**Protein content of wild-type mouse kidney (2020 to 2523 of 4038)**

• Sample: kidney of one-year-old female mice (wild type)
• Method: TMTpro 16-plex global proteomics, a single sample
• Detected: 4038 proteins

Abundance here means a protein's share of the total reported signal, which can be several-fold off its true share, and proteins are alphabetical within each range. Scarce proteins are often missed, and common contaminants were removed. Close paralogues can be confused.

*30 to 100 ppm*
Abcb6 (ATP-binding cassette sub-family B member 6); Abcc3 (ATP-binding cassette sub-family C member 3); Abr (Active breakpoint cluster region-related protein); Abracl (Costars family protein ABRACL); Abraxas2 (BRISC complex subunit Abraxas 2); Acsm3 (Acyl-coenzyme A synthetase ACSM3, mitochondrial); Adprs (ADP-ribosylhydrolase ARH3); Agt (Angiotensinogen).
Aif1l (Allograft inflammatory factor 1-like); Aip (AH receptor-interacting protein); Akap9 (A-kinase anchor protein 9); Akt1 (RAC-alpha serine/threonine-protein kinase); Ambp (Protein AMBP); Ankrd28 (Serine/threonine-protein phosphatase 6 regulatory ankyrin repeat subunit A); Anp32b (Acidic leucine-rich nuclear phosphoprotein 32 family member B); Apba1 (Amyloid-beta A4 precursor protein-binding family A member 1).
Apoc3 (Apolipoprotein C-III); Appl1 (DCC-interacting protein 13-alpha); Aprt (Adenine phosphoribosyltransferase); Arap1 (Arf-GAP with Rho-GAP domain, ANK repeat and PH domain-containing protein 1); Arf4 (ADP-ribosylation factor 4); Arglu1 (Arginine and glutamate-rich protein 1); Arhgap26 (Rho GTPase-activating protein 26); Arhgef1 (Rho guanine nucleotide exchange factor 1).
Arhgef7 (Rho guanine nucleotide exchange factor 7); Arl2 (ADP-ribosylation factor-like protein 2); Arl6 (ADP-ribosylation factor-like protein 6); Arl8a (ADP-ribosylation factor-like protein 8A); Armt1 (Damage-control phosphatase ARMT1); Arpc5l (Actin-related protein 2/3 complex subunit 5-like protein); Arvcf (Splicing regulator ARVCF); Atg3 (Ubiquitin-like-conjugating enzyme ATG3).
Atg4b (Cysteine protease ATG4B); Atp13a1 (Endoplasmic reticulum transmembrane helix translocase); Atp4a (Potassium-transporting ATPase alpha chain 1); Atp6v0d2 (V-type proton ATPase subunit d 2); Atxn2l (Ataxin-2-like protein); Babam1 (BRISC and BRCA1-A complex member 1); Bag3 (BAG family molecular chaperone regulator 3); Bag6 (Large proline-rich protein BAG6).
Banf1 (Barrier-to-autointegration factor); Bcat1 (Branched-chain-amino-acid aminotransferase, cytosolic); Bclaf1 (Bcl-2-associated transcription factor 1); Bola1 (BolA-like protein 1); Bsdc1 (BSD domain-containing protein 1); Btf3l4 (Transcription factor BTF3 homolog 4); Ca14 (Carbonic anhydrase 14); Ca5b (Carbonic anhydrase 5B, mitochondrial).
Cadm1 (Cell adhesion molecule 1); Calml4 (Calmodulin-like protein 4); Camk1 (Calcium/calmodulin-dependent protein kinase type 1); Camk4 (Calcium/calmodulin-dependent protein kinase type IV); Carhsp1 (Calcium-regulated heat stable protein 1); Cars1 (Cysteine--tRNA ligase, cytoplasmic); Casp6 (Caspase-6); Casp8 (Caspase-8).
Cbx5 (Chromobox protein homolog 5); Ccar1 (Cell division cycle and apoptosis regulator protein 1); Ccar2 (Cell cycle and apoptosis regulator protein 2); Ccdc22 (Coiled-coil domain-containing protein 22); Ccdc88a (Girdin); Ccz1 (Vacuolar fusion protein CCZ1 homolog); Cd34 (Hematopoietic progenitor cell antigen CD34); Cd9 (CD9 antigen).
Cdc5l (Cell division cycle 5-like protein); Cdh5 (Cadherin-5); Cep170 (Centrosomal protein of 170 kDa); Ces2e (Pyrethroid hydrolase Ces2e); Chchd6 (MICOS complex subunit Mic25); Chd4 (Chromodomain-helicase-DNA-binding protein 4); Chmp2a (Charged multivesicular body protein 2a); Chmp4b (Charged multivesicular body protein 4b).
Cirbp (Cold-inducible RNA-binding protein); Clasp1 (CLIP-associating protein 1); Cnpy2 (Protein canopy homolog 2); Cntnap2 (Contactin-associated protein-like 2); Col4a1 (Collagen alpha-1(IV) chain); Commd3 (COMM domain-containing protein 3); Copg2 (Coatomer subunit gamma-2); Cops7a (COP9 signalosome complex subunit 7a).
Cops8 (COP9 signalosome complex subunit 8); Coq5 (2-methoxy-6-polyprenyl-1,4-benzoquinol methylase, mitochondrial); Cpm (Carboxypeptidase M); Cpq (Carboxypeptidase Q); Cpsf7 (Cleavage and polyadenylation specificity factor subunit 7); Crip1 (Cysteine-rich protein 1); Cryzl1 (Quinone oxidoreductase-like protein 1); Csk (Tyrosine-protein kinase CSK).
Csnk1d (Casein kinase I isoform delta); Cst3 (Cystatin-C); Ctbp2 (C-terminal-binding protein 2); Ctps1 (CTP synthase 1); Ctsf (Cathepsin F); Ctss (Cathepsin S); Cutc (Copper homeostasis protein cutC homolog); Cyb5r1 (NADH-cytochrome b5 reductase 1).
Dazap1 (DAZ-associated protein 1); Dcakd (Dephospho-CoA kinase domain-containing protein); Dcun1d1 (DCN1-like protein 1); Ddrgk1 (DDRGK domain-containing protein 1); Ddx39a (ATP-dependent RNA helicase DDX39A); Ddx42 (ATP-dependent RNA helicase DDX42); Ddx46 (Probable ATP-dependent RNA helicase DDX46); Dguok (Deoxyguanosine kinase, mitochondrial).
Dnaja4 (DnaJ homolog subfamily A member 4); Dnajb1 (DnaJ homolog subfamily B member 1); Dnajb11 (DnaJ homolog subfamily B member 11); Dnajb6 (DnaJ homolog subfamily B member 6); Dpm1 (Dolichol-phosphate mannosyltransferase subunit 1); Dpp7 (Dipeptidyl peptidase 2); Dtd1 (D-aminoacyl-tRNA deacylase 1); Dtna (Dystrobrevin alpha).
Dtx3l (E3 ubiquitin-protein ligase DTX3L); Dynll1 (Dynein light chain 1, cytoplasmic); Edf1 (Endothelial differentiation-related factor 1); Eefsec (Selenocysteine-specific elongation factor); Eif5b (Eukaryotic translation initiation factor 5B); Emc8 (ER membrane protein complex subunit 8); Eng (Endoglin); Enoph1 (Enolase-phosphatase E1).
Enpp6 (Glycerophosphocholine cholinephosphodiesterase ENPP6); Entpd1 (Ectonucleoside triphosphate diphosphohydrolase 1); Epn1 (Epsin-1); Epx (Eosinophil peroxidase); Erbin (Erbin); Erh (Enhancer of rudimentary homolog); Ermp1 (Endoplasmic reticulum metallopeptidase 1); Esam (Endothelial cell-selective adhesion molecule).
Exoc2 (Exocyst complex component 2); Exoc3 (Exocyst complex component 3); Exoc7 (Exocyst complex component 7); Fads2 (Acyl-CoA 6-desaturase); Faf1 (FAS-associated factor 1); Fam107b (Protein FAM107B); Fam234a (Protein FAM234A); Fam91a1 (Protein FAM91A1).
Fam98a (Protein FAM98A); Fam98b (Protein FAM98B); Fau (Ubiquitin-like FUBI-ribosomal protein eS30 fusion protein); Fbl (rRNA 2'-O-methyltransferase fibrillarin); Fbxo22 (F-box only protein 22); Fdxr (NADPH:adrenodoxin oxidoreductase, mitochondrial); Fetub (Fetuin-B); Fkbp8 (Peptidyl-prolyl cis-trans isomerase FKBP8).
Fmnl1 (Formin-like protein 1); Fnta (Protein farnesyltransferase/geranylgeranyltransferase type-1 subunit alpha); Galk2 (N-acetylgalactosamine kinase); Gapvd1 (GTPase-activating protein and VPS9 domain-containing protein 1); Gbe1 (1,4-alpha-glucan-branching enzyme); Gfer (FAD-linked sulfhydryl oxidase ALR); Gfm2 (Ribosome-releasing factor 2, mitochondrial); Ggt5 (Glutathione hydrolase 5 proenzyme).
Gigyf2 (GRB10-interacting GYF protein 2); Git1 (ARF GTPase-activating protein GIT1); Gm4952 (Glycine N-acyltransferase-like protein); Gmppa (Mannose-1-phosphate guanylyltransferase regulatory subunit alpha); Gmppb (Mannose-1-phosphate guanylyltransferase catalytic subunit beta); Golga4 (Golgin subfamily A member 4); Golph3 (Golgi phosphoprotein 3); Gsk3b (Glycogen synthase kinase-3 beta).
Guk1 (Guanylate kinase); H1-4 (Histone H1.4); H2-D1 (H-2 class I histocompatibility antigen, D-B alpha chain); H2-Q10 (H-2 class I histocompatibility antigen, Q10 alpha chain); Hacd3 (Very-long-chain (3R)-3-hydroxyacyl-CoA dehydratase 3); Hcfc1 (Host cell factor 1); Hcn2 (Potassium/sodium hyperpolarization-activated cyclic nucleotide-gated channel 2); Hdac6 (Protein deacetylase HDAC6).
Hdgfl3 (Hepatoma-derived growth factor-related protein 3); Hdhd5 (Haloacid dehalogenase-like hydrolase domain-containing 5); Hectd1 (E3 ubiquitin-protein ligase HECTD1); Hectd3 (E3 ubiquitin-protein ligase HECTD3); Hexa (Beta-hexosaminidase subunit alpha); Hint3 (Adenosine 5'-monophosphoramidase HINT3); Hip1 (Huntingtin-interacting protein 1); Hmgcs1 (Hydroxymethylglutaryl-CoA synthase, cytoplasmic).
Hmox2 (Heme oxygenase 2); Hs1bp3 (HCLS1-binding protein 3); Hsbp1 (Heat shock factor-binding protein 1); Hscb (Iron-sulfur cluster co-chaperone protein HscB); Hspa12b (Heat shock 70 kDa protein 12B); Htt (Huntingtin); Iigp1 (Interferon-inducible GTPase 1); Ik (Protein Red).
Il16 (Pro-interleukin-16); Ilkap (Integrin-linked kinase-associated serine/threonine phosphatase 2C); Ilvbl (2-hydroxyacyl-CoA lyase 2); Inpp5a (Inositol polyphosphate-5-phosphatase A); Ipo4 (Importin-4); Ipo9 (Importin-9); Isca2 (Iron-sulfur cluster assembly 2 homolog, mitochondrial); Itch (E3 ubiquitin-protein ligase Itchy).
Itga2b (Integrin alpha-IIb); Itgb3 (Integrin beta-3); Itih3 (Inter-alpha-trypsin inhibitor heavy chain H3); Jchain (Immunoglobulin J chain); Jpt2 (Jupiter microtubule associated homolog 2); Kbtbd11 (Kelch repeat and BTB domain-containing protein 11); Kgd4 (Alpha-ketoglutarate dehydrogenase component 4); Kif13a (Kinesin-like protein KIF13A).
Kif1a (Kinesin-like protein KIF1A); Kif21a (Kinesin-like protein KIF21A); Klc2 (Kinesin light chain 2); Klc4 (Kinesin light chain 4); Klhdc7a (Kelch domain-containing protein 7A); Kpna4 (Importin subunit alpha-3); Kras (GTPase KRas); L1cam (Neural cell adhesion molecule L1).
Lad1 (Ladinin-1); Lama3 (Laminin subunit alpha-3); Lamtor1 (Ragulator complex protein LAMTOR1); Lancl2 (LanC-like protein 2); Ldlrap1 (Low density lipoprotein receptor adapter protein 1); Lgals9 (Galectin-9); Limch1 (LIM and calponin homology domains-containing protein 1); Lin7c (Protein lin-7 homolog C).
Lipa (Lysosomal acid lipase/cholesteryl ester hydrolase); Lmbrd2 (G-protein coupled receptor-associated protein LMBRD2); Lmod1 (Leiomodin-1); Lpcat3 (Lysophospholipid acyltransferase 5); Lrrc40 (Leucine-rich repeat-containing protein 40); Lrrc47 (Leucine-rich repeat-containing protein 47); Lrrc57 (Leucine-rich repeat-containing protein 57); Lrrfip1 (Leucine-rich repeat flightless-interacting protein 1).
Luc7l3 (Luc7-like protein 3); Lypla2 (Acyl-protein thioesterase 2); Lzic (Protein LZIC); Macrod1 (ADP-ribose glycohydrolase MACROD1); Map2k6 (Dual specificity mitogen-activated protein kinase kinase 6); Mapk14 (Mitogen-activated protein kinase 14); Mark3 (MAP/microtubule affinity-regulating kinase 3); Mbl2 (Mannose-binding protein C).
Mboat7 (Membrane-bound acylglycerophosphatidylinositol O-acyltransferase MBOAT7); Mcam (Cell surface glycoprotein MUC18); Mcts1 (Malignant T-cell-amplified sequence 1); Mcur1 (Mitochondrial calcium uniporter regulator 1); Me2 (NAD-dependent malic enzyme, mitochondrial); Mecp2 (Methyl-CpG-binding protein 2); Memo1 (Protein MEMO1); Met (Hepatocyte growth factor receptor).
Mff (Mitochondrial fission factor); Mfge8 (Lactadherin); Mfn2 (Mitofusin-2); Mgll (Monoglyceride lipase); Mia2 (Melanoma inhibitory activity protein 2); Mien1 (Migration and invasion enhancer 1); Mink1 (Misshapen-like kinase 1); Mipep (Mitochondrial intermediate peptidase).
Mix23 (Protein MIX23); Mlst8 (Target of rapamycin complex subunit LST8); Mmab (Corrinoid adenosyltransferase MMAB); Mob4 (MOB-like protein phocein); Mpc1 (Mitochondrial pyruvate carrier 1); Mrpl19 (Large ribosomal subunit protein bL19m); Mrpl24 (Large ribosomal subunit protein uL24m); Mrpl46 (Large ribosomal subunit protein mL46).
Mrpl49 (Large ribosomal subunit protein mL49); Mrps22 (Small ribosomal subunit protein mS22); Mrps23 (Small ribosomal subunit protein mS23); Mrps26 (Small ribosomal subunit protein mS26); Mrps31 (Small ribosomal subunit protein mS31); Mrps5 (Small ribosomal subunit protein uS5m); Mrps9 (Small ribosomal subunit protein uS9m); Mrrf (Ribosome-recycling factor, mitochondrial).
Msrb2 (Methionine-R-sulfoxide reductase B2, mitochondrial); Mthfd1l (Monofunctional C1-tetrahydrofolate synthase, mitochondrial); Mtx2 (Metaxin-2); Myg1 (MYG1 exonuclease); Myoz3 (Myozenin-3); Naa15 (N-alpha-acetyltransferase 15, NatA auxiliary subunit); Naa50 (N-alpha-acetyltransferase 50); Naaa (N-acylethanolamine-hydrolyzing acid amidase).
Nanp (N-acylneuraminate-9-phosphatase); Nasp (Nuclear autoantigenic sperm protein); Ncbp2 (Nuclear cap-binding protein subunit 2); Nck2 (Cytoplasmic protein NCK2); Nedd8 (Ubiquitin-like protein NEDD8); Ngef (Ephexin-1); Nhlrc2 (NHL repeat-containing protein 2); Nmnat3 (Nicotinamide/nicotinic acid mononucleotide adenylyltransferase 3).
Nolc1 (Nucleolar and coiled-body phosphoprotein 1); Nop56 (Nucleolar protein 56); Npepl1 (Probable aminopeptidase NPEPL1); Nsun2 (RNA cytosine C(5)-methyltransferase NSUN2); Nt5c (5'(3')-deoxyribonucleotidase, cytosolic type); Nt5c2 (Cytosolic purine 5'-nucleotidase); Nt5e (5'-nucleotidase); Nubpl (Iron-sulfur cluster transfer protein NUBPL).
Nudt12 (NAD-capped RNA hydrolase NUDT12); Nudt16 (U8 snoRNA-decapping enzyme); Nudt8 (Mitochondrial coenzyme A diphosphatase NUDT8); Nup133 (Nuclear pore complex protein Nup133); Nup155 (Nuclear pore complex protein Nup155); Nup160 (Nuclear pore complex protein Nup160); Nup214 (Nuclear pore complex protein Nup214); Nup62 (Nuclear pore glycoprotein p62).
Oga (Protein O-GlcNAcase); Osbpl1a (Oxysterol-binding protein-related protein 1); P01631 (Ig kappa chain V-II region 26-10); P01644 (Ig kappa chain V-V region HP R16.7); P01786 (Ig heavy chain V region MOPC 47A); Pabpn1 (Polyadenylate-binding protein 2); Pafah1b3 (Platelet-activating factor acetylhydrolase IB subunit alpha1); Pafah2 (Platelet-activating factor acetylhydrolase 2, cytoplasmic).
Paip1 (Polyadenylate-binding protein-interacting protein 1); Palld (Palladin); Palmd (Palmdelphin); Parp3 (Protein mono-ADP-ribosyltransferase PARP3); Pawr (PRKC apoptosis WT1 regulator protein); Pbxip1 (Pre-B-cell leukemia transcription factor-interacting protein 1); Pctp (Phosphatidylcholine transfer protein); Pdcd10 (Programmed cell death protein 10).
Pdcd4 (Programmed cell death protein 4); Pde5a (cGMP-specific 3',5'-cyclic phosphodiesterase); Pdpr (Pyruvate dehydrogenase phosphatase regulatory subunit, mitochondrial); Pex14 (Peroxisomal membrane protein PEX14); Pex19 (Peroxisomal biogenesis factor 19); Pex5 (Peroxisomal targeting signal 1 receptor); Pfdn2 (Prefoldin subunit 2); Pfdn5 (Prefoldin subunit 5).
Phkb (Phosphorylase b kinase regulatory subunit beta); Pin1 (Peptidyl-prolyl cis-trans isomerase NIMA-interacting 1); Pip4p1 (Type 1 phosphatidylinositol 4,5-bisphosphate 4-phosphatase); Pir (Pirin); Pitpnb (Phosphatidylinositol transfer protein beta isoform); Pkp4 (Plakophilin-4); Plcd1 (1-phosphatidylinositol 4,5-bisphosphate phosphodiesterase delta-1); Plcg1 (1-phosphatidylinositol 4,5-bisphosphate phosphodiesterase gamma-1).
Plpp3 (Phospholipid phosphatase 3); Pm20d1 (N-fatty-acyl-amino acid synthase/hydrolase PM20D1); Pmpcb (Mitochondrial-processing peptidase subunit beta); Pnpla6 (Patatin-like phospholipase domain-containing protein 6); Ppih (Peptidyl-prolyl cis-trans isomerase H); Ppm1f (Protein phosphatase 1F); Ppm1h (Protein phosphatase 1H); Ppp1r12c (Protein phosphatase 1 regulatory subunit 12C).
Ppp1r14a (Protein phosphatase 1 regulatory subunit 14A); Ppp1r21 (Protein phosphatase 1 regulatory subunit 21); Ppp1r9b (Neurabin-2); Ppp2r5e (Serine/threonine-protein phosphatase 2A 56 kDa regulatory subunit epsilon isoform); Ppp4r1 (Serine/threonine-protein phosphatase 4 regulatory subunit 1); Preb (Guanine nucleotide-exchange factor SEC12); Prkab2 (5'-AMP-activated protein kinase subunit beta-2); Prp4k (Serine/threonine-protein kinase PRP4 homolog).
Psmb10 (Proteasome subunit beta type-10); Psmb9 (Proteasome subunit beta type-9); Psmd9 (26S proteasome non-ATPase regulatory subunit 9); Ptgs1 (Prostaglandin G/H synthase 1); Ptk2b (Protein-tyrosine kinase 2-beta); Ptpra (Receptor-type tyrosine-protein phosphatase alpha); Ptrh2 (Peptidyl-tRNA hydrolase 2, mitochondrial); Q5EBG8 (Uncharacterized protein C1orf50 homolog).
Qprt (Nicotinate-nucleotide pyrophosphorylase [carboxylating]); Qsox1 (Sulfhydryl oxidase 1); Rab5b (Ras-related protein Rab-5B); Rab8b (Ras-related protein Rab-8B); Ralb (Ras-related protein Ral-B); Ralgapb (Ral GTPase-activating protein subunit beta); Rap1a (Ras-related protein Rap-1A); Rars2 (Probable arginine--tRNA ligase, mitochondrial).
Rbm8a (RNA-binding protein 8A); Rbp1 (Retinol-binding protein 1); Rbpms (RNA-binding protein with multiple splicing); Rcsd1 (CapZ-interacting protein); Reep5 (Receptor expression-enhancing protein 5); Ren1 (Renin-1); Retn (Resistin); Rhoc (Rho-related GTP-binding protein RhoC).
Rnaset2a (Ribonuclease T2-A); Rnf213 (E3 ubiquitin-protein ligase RNF213); Rnmt (mRNA cap guanine-N(7) methyltransferase); Rpa1 (Replication protein A 70 kDa DNA-binding subunit); Rpe (Ribulose-phosphate 3-epimerase); Rpl13a (Large ribosomal subunit protein uL13); Rpl14 (Large ribosomal subunit protein eL14); Rpl32 (Large ribosomal subunit protein eL32).
Rpl34 (Large ribosomal subunit protein eL34); Rpl35 (Large ribosomal subunit protein uL29); Rpl36a (Large ribosomal subunit protein eL42); Rpl38 (Large ribosomal subunit protein eL38); Rragc (Ras-related GTP-binding protein C); Rtn3 (Reticulon-3); Rufy1 (RUN and FYVE domain-containing protein 1); S100a4 (Protein S100-A4).
Sap18 (Histone deacetylase complex subunit SAP18); Sar1a (Small COPII coat GTPase SAR1A); Sbf1 (Myotubularin-related protein 5); Sdf2l1 (Stromal cell-derived factor 2-like protein 1); Sec16a (Protein transport protein Sec16A); Sec23b (Protein transport protein Sec23B); Sec63 (Translocation protein SEC63 homolog); Sephs2 (Selenide, water dikinase 2).
Sepsecs (O-phosphoseryl-tRNA(Sec) selenium transferase); Septin11 (Septin-11); Serinc3 (Serine incorporator 3); Serping1 (Plasma protease C1 inhibitor); Sf1 (Splicing factor 1); Sf3a2 (Splicing factor 3A subunit 2); Sf3a3 (Splicing factor 3A subunit 3); Sf3b6 (Splicing factor 3B subunit 6).
Sfxn2 (Sideroflexin-2); Sgcd (Delta-sarcoglycan); Sh3gl1 (Endophilin-A2); Sh3glb2 (Endophilin-B2); Sh3kbp1 (SH3 domain-containing kinase-binding protein 1); Shank3 (SH3 and multiple ankyrin repeat domains protein 3); Sipa1l1 (Signal-induced proliferation-associated 1-like protein 1); Skic8 (Superkiller complex protein 8).
Slc22a1 (Solute carrier family 22 member 1); Slc25a35 (Solute carrier family 25 member 35); Slc25a42 (Mitochondrial coenzyme A transporter SLC25A42); Slc25a46 (Mitochondrial outer membrane protein SLC25A46); Slc2a4 (Solute carrier family 2, facilitated glucose transporter member 4); Slc34a1 (Sodium-dependent phosphate transport protein 2A); Slc9a1 (Sodium/hydrogen exchanger 1); Slco2a1 (Solute carrier organic anion transporter family member 2A1).
Sms (Spermine synthase); Snap29 (Synaptosomal-associated protein 29); Snrpe (Small nuclear ribonucleoprotein E); Snrpg (Small nuclear ribonucleoprotein G); Snu13 (NHP2-like protein 1); Snx18 (Sorting nexin-18); Son (Protein SON); Sort1 (Sortilin).
Spcs3 (Signal peptidase complex subunit 3); Spryd4 (SPRY domain-containing protein 4); Srr (Serine racemase); Srrm2 (Serine/arginine repetitive matrix protein 2); Srsf2 (Serine/arginine-rich splicing factor 2); Srsf5 (Serine/arginine-rich splicing factor 5); Ssbp1 (Single-stranded DNA-binding protein, mitochondrial); Stam (Signal transducing adapter molecule 1).
Stbd1 (Starch-binding domain-containing protein 1); Stim1 (Stromal interaction molecule 1); Stk39 (STE20/SPS1-related proline-alanine-rich protein kinase); Stt3b (Dolichyl-diphosphooligosaccharide--protein glycosyltransferase subunit STT3B); Stx5 (Syntaxin-5); Stxbp2 (Syntaxin-binding protein 2); Surf1 (Surfeit locus protein 1); Surf4 (Surfeit locus protein 4).
Swap70 (Switch-associated protein 70); Synj2bp (Synaptojanin-2-binding protein); Taco1 (Translational activator of cytochrome c oxidase 1); Tbc1d17 (TBC1 domain family member 17); Tbcd (Tubulin-specific chaperone D); Tcea1 (Transcription elongation factor A protein 1); Tefm (Transcription elongation factor, mitochondrial); Tfeb (Transcription factor EB).
Tgfb1i1 (Transforming growth factor beta-1-induced transcript 1 protein); Tgoln1 (Trans-Golgi network integral membrane protein 1); Th (Tyrosine 3-monooxygenase); Timm23 (Mitochondrial import inner membrane translocase subunit Tim23); Tmed4 (Transmembrane emp24 domain-containing protein 4); Tmem109 (Voltage-gated monoatomic cation channel TMEM109); Tmem205 (Transmembrane protein 205); Tmem65 (Transmembrane protein 65).
Tmlhe (Trimethyllysine dioxygenase, mitochondrial); Tmx1 (Thioredoxin-related transmembrane protein 1); Tmx2 (Thioredoxin-related transmembrane protein 2); Tnc (Tenascin); Tollip (Toll-interacting protein); Tor1aip1 (Torsin-1A-interacting protein 1); Tprkb (EKC/KEOPS complex subunit Tprkb); Trappc2l (Trafficking protein particle complex subunit 2-like protein).
Trappc3 (Trafficking protein particle complex subunit 3); Trappc4 (Trafficking protein particle complex subunit 4); Trim25 (E3 ubiquitin/ISG15 ligase TRIM25); Trir (Telomerase RNA component interacting RNase); Tsg101 (Tumor susceptibility gene 101 protein); Tsnax (Translin-associated protein X); Tuba8 (Tubulin alpha-8 chain); Twf2 (Twinfilin-2).
Txnrd2 (Thioredoxin reductase 2, mitochondrial); Ube2d3 (Ubiquitin-conjugating enzyme E2 D3); Ube2i (SUMO-conjugating enzyme UBC9); Ube2o ((E3-independent) E2 ubiquitin-conjugating enzyme UBE2O); Ube3a (Ubiquitin-protein ligase E3A); Ube4a (Ubiquitin conjugation factor E4 A); Ublcp1 (Ubiquitin-like domain-containing CTD phosphatase 1); Ubqln1 (Ubiquilin-1).
Ubqln2 (Ubiquilin-2); Ubtf (Nucleolar transcription factor 1); Ubxn1 (UBX domain-containing protein 1); Ufc1 (Ubiquitin-fold modifier-conjugating enzyme 1); Ufd1 (Ubiquitin recognition factor in ER-associated degradation protein 1); Ugt3a1 (UDP-glucuronosyltransferase 3A1); Unc45a (Protein unc-45 homolog A); Usp19 (Ubiquitin carboxyl-terminal hydrolase 19).
Vamp5 (Vesicle-associated membrane protein 5); Vcam1 (Vascular cell adhesion protein 1); Vill (Villin-like protein); Vps25 (Vacuolar protein-sorting-associated protein 25); Vps26b (Vacuolar protein sorting-associated protein 26B); Vps36 (Vacuolar protein-sorting-associated protein 36); Vps4b (Vacuolar protein sorting-associated protein 4B); Vwa1 (von Willebrand factor A domain-containing protein 1).
Washc4 (WASH complex subunit 4); Wdfy3 (WD repeat and FYVE domain-containing protein 3); Wdr37 (WD repeat-containing protein 37); Wdr44 (WD repeat-containing protein 44); Wdr5 (WD repeat-containing protein 5); Wfs1 (Wolframin); Xpo7 (Exportin-7); Xrn2 (5'-3' exoribonuclease 2).